Pseudomonas putida PP_3783 – Syringomycin biosynthesis enzyme 2 [Q88GE1]

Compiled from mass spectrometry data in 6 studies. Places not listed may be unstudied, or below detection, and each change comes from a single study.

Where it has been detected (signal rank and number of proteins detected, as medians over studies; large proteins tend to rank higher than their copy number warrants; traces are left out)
- cultured cells — #180 of 1700 (5 studies, 49 to 850)

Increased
- 2 g/L isoprenol vs glucose, in Pseudomonas putida KT2440 wild-type cells carrying plasmid pTE518: 6.3-fold (n=2)
- CRISPRi of PP_0812, PP_0815 vs control strain, in Pseudomonas putida KT2440 isoprenol-producing CRISPRi strains: 42-fold (n=3)
- CRISPRi of PP_0812, PP_4189 vs control strain, in Pseudomonas putida KT2440 isoprenol-producing CRISPRi strains: 13-fold (n=3)

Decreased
- acetate vs glucose as carbon source, in Pseudomonas putida KT2440 wild-type strain cultures: 8.9-fold (n=3)
- glucose with acetate vs glucose alone, in Pseudomonas putida KT2440 wild-type strain cultures: 2-fold (n=3)
- evolved strain LSM1 vs parental strain JE3692, both in glucose minimal medium, in cells of engineered Pseudomonas putida KT2440 strains: 11-fold (n=4)
- 24 h vs 8 h in deepwell plates, in Pseudomonas putida KT2440 engineered strain 2595: 16-fold (n=3)
- 48 h vs 8 h in deepwell plates, in Pseudomonas putida KT2440 engineered strain 2595: 18-fold (n=3)
- 24 h vs 8 h in tubes, in Pseudomonas putida KT2440 engineered strain 2595: 15-fold (n=3)
- 48 h vs 8 h in tubes, in Pseudomonas putida KT2440 engineered strain 2595: 100-fold (n=3)
- gacA E197K and fabB L77P double mutant vs parental strain, both grown in 100 mM acetate, in genome-reduced Pseudomonas putida KT2440 SEM1.4 cells grown on acetate minimal medium: quantified only in Parental (n=4)